**Affinity-isolated mitochondria from Arabidopsis thaliana seedlings compared with a wild-type mock isolation**

mRACE isolates mitochondria by fitting them with an outer-membrane anchor (MTF) that a co-expressed biotin ligase (BirA) biotinylates, so the organelles can be captured on streptavidin-coated beads. Here 7-day-old Arabidopsis seedlings carrying the system were homogenized and captured, and the same procedure was run on wild-type seedlings without MTF as a negative control. Proteins higher in the labelled samples are those the affinity step specifically retrieves, mainly mitochondrial ones and whatever co-purifies with them.

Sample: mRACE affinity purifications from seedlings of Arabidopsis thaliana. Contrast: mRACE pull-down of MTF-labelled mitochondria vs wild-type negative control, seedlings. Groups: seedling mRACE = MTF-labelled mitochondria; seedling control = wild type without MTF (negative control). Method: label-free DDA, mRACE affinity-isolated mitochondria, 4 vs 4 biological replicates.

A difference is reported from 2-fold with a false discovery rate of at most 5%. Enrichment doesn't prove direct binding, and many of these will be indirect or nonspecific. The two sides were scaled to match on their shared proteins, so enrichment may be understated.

Of 3931 proteins compared, 137 were enriched.

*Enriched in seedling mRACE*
gene,protein,factor,q
OM64,"Outer envelope protein 64, mitochondrial",35x,4e-07
CYP19-3,Peptidyl-prolyl cis-trans isomerase CYP19-3,23x,0.004
ALDH2B7,"Aldehyde dehydrogenase family 2 member B7, mitochondrial",12x,0.02
At1g53645,hydroxyproline-rich glycoprotein family protein,11x,0.01
AGT2,"Alanine--glyoxylate aminotransferase 2 homolog 1, mitochondrial",9x,0.004
GRXC4,Glutaredoxin-C4,9x,0.003
AT5G04750.1,F1F0-ATPase inhibitor protein,8.2x,0.0008
SURF1,Surfeit locus protein 1,7.9x,0.01
GDH1,Glutamate dehydrogenase 1,7.9x,0.006
AT4G05400,copper ion binding protein,7.8x,0.003
ACO2,"Aconitate hydratase 2, mitochondrial",7.8x,0.001
AT5G24165,(thale cress) hypothetical protein,7.6x,0.02
IVD,"Isovaleryl-CoA dehydrogenase, mitochondrial",7.4x,0.006
PNSB5,"Photosynthetic NDH subunit of subcomplex B 5, chloroplastic",7.3x,0.007
ECH2,"Enoyl-CoA hydratase 2, peroxisomal",7.2x,0.003
GCD1,Small ribosomal subunit protein mS75,7x,0.02
DLD,"D-lactate dehydrogenase [cytochrome], mitochondrial",6.9x,0.02
NIFU4,"NifU-like protein 4, mitochondrial",6.8x,0.007
IDH2,"Isocitrate dehydrogenase [NAD] regulatory subunit 2, mitochondrial",6.1x,0.004
NAD-ME1,"NAD-dependent malic enzyme 1, mitochondrial",5x,0.004
MEFG2,"Elongation factor G-2, mitochondrial",5x,0.04
OPR3,12-oxophytodienoate reductase 3,4.9x,0.01
At4g26620,Sucrase/ferredoxin-like family protein,4.8x,0.04
ALDH12A1,"Delta-1-pyrroline-5-carboxylate dehydrogenase 12A1, mitochondrial",4.8x,0.001
RBG5,"Glycine-rich RNA-binding protein 5, mitochondrial",4.7x,0.02
ETFA,"Electron transfer flavoprotein subunit alpha, mitochondrial",4.4x,0.02
At5g08300,"Succinate--CoA ligase [ADP-forming] subunit alpha-1, mitochondrial",4.3x,0.001
FTSH10,"ATP-dependent zinc metalloprotease FTSH 10, mitochondrial",4.3x,0.04
At1g80890,GAG1At protein,4.2x,0.01
At2g37230,Large ribosomal subunit protein mL102 (rPPR5),4.2x,0.02
NADKC,Calmodulin calcium-dependent NAD kinase,4.2x,0.02
ALDH5F1,"Succinate-semialdehyde dehydrogenase, mitochondrial",4x,0.001
AT1G65540.3,leucine zipper-EF-hand-containing transmembrane protein 2,4x,0.03
ALDH10A9,"Aminoaldehyde dehydrogenase ALDH10A9, peroxisomal",3.9x,0.003
RPL21M,Large ribosomal subunit protein bL21m,3.8x,0.01
At2g20420,"Succinate--CoA ligase [ADP-forming] subunit beta, mitochondrial",3.7x,0.0008
NOL,"Chlorophyll(ide) b reductase NOL, chloroplastic",3.7x,0.004
PMP22,Peroxisomal membrane protein PMP22,3.6x,0.01
At1g64880,Ribosomal protein S5 family protein,3.6x,0.003
At2g26230,Uricase,3.5x,0.01
GEP,"Probable glutamyl endopeptidase, chloroplastic",3.5x,0.02
At2g42710,Ribosomal protein L1p/L10e family,3.5x,0.01
AT5G66860.1,Ribosomal protein L25/Gln-tRNA synthetase%2C anti-codon-binding domain-containing protein,3.4x,0.02
NDB2,"External alternative NAD(P)H-ubiquinone oxidoreductase B2, mitochondrial",3.3x,0.02
PGM2,"Probable 2,3-bisphosphoglycerate-independent phosphoglycerate mutase 2",3.3x,0.05
AT3G18240,Ribosomal protein S24/S35,3.2x,0.01
ALDH2B4,"Aldehyde dehydrogenase family 2 member B4, mitochondrial",3.1x,0.0008
SDHAF2,"Succinate dehydrogenase assembly factor 2, mitochondrial",3.1x,0.02
POP2,"Gamma-aminobutyrate transaminase POP2, mitochondrial",3.1x,0.0008
DELTA-OAT,"Ornithine aminotransferase, mitochondrial",3.1x,0.04
GDH2,Glutamate dehydrogenase 2,3.1x,0.0008
BIO2,"Biotin synthase, mitochondrial",3.1x,0.03
RPS16-2,Small ribosomal subunit protein bS16m/bS16c,3x,0.005
ACO3,"Aconitate hydratase 3, mitochondrial",3x,0.0008
NAD-ME2,"NAD-dependent malic enzyme 2, mitochondrial",3x,0.04
At4g00585,transmembrane protein,3x,0.02
DGS1,"Protein DGS1, mitochondrial",3x,0.04
SDRA,Short-chain dehydrogenase/reductase SDRA,2.9x,0.007
MSD1,"Superoxide dismutase [Mn] 1, mitochondrial",2.9x,0.002
DCI1,"Delta(3,5)-Delta(2,4)-dienoyl-CoA isomerase, peroxisomal",2.9x,0.008
CSY2,"Citrate synthase 2, peroxisomal",2.9x,0.04
At1g23100,GroES-like family protein,2.9x,0.03
ACX3,"Acyl-coenzyme A oxidase 3, peroxisomal",2.8x,0.003
At1g53240,"Malate dehydrogenase 1, mitochondrial",2.8x,0.0008
TTM1,Inorganic pyrophosphatase TTM1,2.8x,0.01
IAR4,"Pyruvate dehydrogenase E1 component subunit alpha-2, mitochondrial",2.8x,0.003
CSY3,"Citrate synthase 3, peroxisomal",2.8x,0.003
PRXIIF,"Peroxiredoxin-2F, mitochondrial",2.7x,0.004
IDH6,"Isocitrate dehydrogenase [NAD] catalytic subunit 6, mitochondrial",2.7x,0.04
At4g35850,"Pentatricopeptide repeat-containing protein At4g35850, mitochondrial",2.7x,0.04
ACX2,"Acyl-coenzyme A oxidase 2, peroxisomal",2.7x,0.03
NDT2,"Nicotinamide adenine dinucleotide transporter 2, mitochondrial",2.7x,0.02
GSTF7,Glutathione S-transferase F7,2.7x,0.01
GLDP2,"Glycine dehydrogenase (decarboxylating) 2, mitochondrial",2.7x,0.007
CPN10,"10 kDa chaperonin, mitochondrial",2.7x,0.006
At2g33210,"Chaperonin CPN60-like 1, mitochondrial",2.7x,0.007
APXS,"L-ascorbate peroxidase S, chloroplastic/mitochondrial",2.7x,0.04
AT3G15290,3-hydroxyacyl-CoA dehydrogenase family protein,2.7x,0.04
ASP1,"Aspartate aminotransferase, mitochondrial",2.7x,0.0008
ACX4,"Acyl-coenzyme A oxidase 4, peroxisomal",2.7x,0.004
AT3G18370.1,,2.6x,0.02
EMB1796,"Pentatricopeptide repeat-containing protein At3g49240, mitochondrial",2.6x,0.05
PMD1,Peroxisomal and mitochondrial division factor 1,2.6x,0.02
AT1G55450,S-adenosyl-L-methionine-dependent methyltransferases superfamily protein,2.6x,0.02
AT3G55410,2-oxoglutarate dehydrogenase%2C E1 component,2.6x,0.02
4CLL7,4-coumarate--CoA ligase-like 7,2.5x,0.001
COX6A,"Cytochrome c oxidase subunit 6a, mitochondrial",2.5x,0.02
SCP2,Sterol carrier protein 2,2.5x,0.003
nad5arabC,,2.5x,0.02
CSY4,"Citrate synthase 4, mitochondrial",2.5x,0.008
ASP3,"Aspartate aminotransferase 3, chloroplastic",2.5x,0.002
PHYB,Phytochrome B,2.4x,0.02
HXK2,Hexokinase-2,2.4x,0.04
Mge2,"GrpE protein homolog 2, mitochondrial",2.4x,0.04
OASC,"Cysteine synthase, mitochondrial",2.4x,0.006
CuAOzeta,"Amine oxidase [copper-containing] zeta, peroxisomal",2.4x,0.002
At3g03070,"NADH dehydrogenase [ubiquinone] iron-sulfur protein 6, mitochondrial",2.4x,0.01
IDH5,"Isocitrate dehydrogenase [NAD] catalytic subunit 5, mitochondrial",2.4x,0.01
IDH1,"Isocitrate dehydrogenase [NAD] regulatory subunit 1, mitochondrial",2.4x,0.02
ECHIA,"Probable enoyl-CoA hydratase 1, peroxisomal",2.4x,0.02
SDH2-1,"Succinate dehydrogenase [ubiquinone] iron-sulfur subunit 1, mitochondrial",2.4x,0.004
PEX11E,Peroxisomal membrane protein 11E,2.4x,0.004
PEX11C,Peroxisomal membrane protein 11C,2.4x,0.007
WAK1,Wall-associated receptor kinase 1,2.4x,0.02
At2g35790,transmembrane protein,2.4x,0.02
RPL2-N,"Large ribosomal subunit protein uL2mz, N-terminal part",2.3x,0.04
MFP2,Peroxisomal fatty acid beta-oxidation multifunctional protein MFP2,2.3x,0.008
At3g13860,"Chaperonin CPN60-like 2, mitochondrial",2.3x,0.01
At5g65750,2-oxoglutarate dehydrogenase%2C E1 component,2.3x,0.01
PMDH1,"Malate dehydrogenase 1, peroxisomal",2.3x,0.002
At5g58410,E3 ubiquitin-protein ligase listerin,2.3x,0.01
At5g25940,early nodulin-like protein,2.3x,0.005
AT4G00860.1,Arabidopsis thaliana ozone-induced protein 1,2.2x,0.003
PECT1,Ethanolamine-phosphate cytidylyltransferase,2.2x,0.01
PDH2,"Pyruvate dehydrogenase E1 component subunit beta-1, mitochondrial",2.2x,0.004
At3g13160,Small ribosomal subunit protein mS79 (rPPR3b),2.2x,0.04
FTSH3,"ATP-dependent zinc metalloprotease FTSH 3, mitochondrial",2.2x,0.05
At5g10730,NAD(P)-binding Rossmann-fold superfamily protein,2.2x,0.04
ECI2,"Enoyl-CoA delta isomerase 2, peroxisomal",2.2x,0.04
LACS6,"Long chain acyl-CoA synthetase 6, peroxisomal",2.2x,0.0008
SDH5,"Succinate dehydrogenase subunit 5, mitochondrial",2.1x,0.04
SDH1-1,"Succinate dehydrogenase [ubiquinone] flavoprotein subunit 1, mitochondrial",2.1x,0.01
At4g26910,"Dihydrolipoyllysine-residue succinyltransferase component of 2-oxoglutarate dehydrogenase complex 2, mitochondrial",2.1x,0.02
COX5B-1,"Cytochrome c oxidase subunit 5b-1, mitochondrial",2.1x,0.003
ABCD1,ABC transporter D family member 1,2.1x,0.01
CPN60,"Chaperonin CPN60, mitochondrial",2.1x,0.004
At1g16700,"NADH dehydrogenase [ubiquinone] iron-sulfur protein 8-B, mitochondrial",2.1x,0.02
LPD2,"Dihydrolipoyl dehydrogenase 2, mitochondrial",2.1x,0.004
MPPalpha2,"Probable mitochondrial-processing peptidase subunit alpha-2, chloroplastic/mitochondrial",2.1x,0.02
CLPP2,"ATP-dependent Clp protease proteolytic subunit 2, mitochondrial",2.1x,0.03
ALDH6B2,"Methylmalonate-semialdehyde dehydrogenase [acylating], mitochondrial",2.1x,0.01
At5g08690/At5g08670/At5g08680,"ATP synthase subunit beta-2, mitochondrial",2x,0.01
ACX1,Peroxisomal acyl-coenzyme A oxidase 1,2x,0.01
GDH3,"Glycine cleavage system H protein 3, mitochondrial",2x,0.01
GAMMACAL2,"Gamma carbonic anhydrase-like 2, mitochondrial",2x,0.02
TOM9-2,Mitochondrial import receptor subunit TOM9-2,2x,0.005

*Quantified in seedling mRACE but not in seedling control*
id,description,replicates_detected
AT3G18760,Translation elongation factor EF1B/ribosomal protein S6 family protein,4/4

The mitochondrial outer membrane protein OM64 heads the list, which also includes TCA-cycle and associated enzymes (aconitase ACO2, NAD-isocitrate dehydrogenase IDH2, succinyl-CoA ligase, NAD-malic enzyme) and amino-acid catabolic enzymes such as isovaleryl-CoA dehydrogenase, glutamate dehydrogenase and P5C dehydrogenase. Peroxisomal proteins (ECH2, PEX11E, OPR3) also rise, consistent with peroxisomes co-isolating with mitochondria. The ratios measure enrichment over a mock capture, not abundance within mitochondria.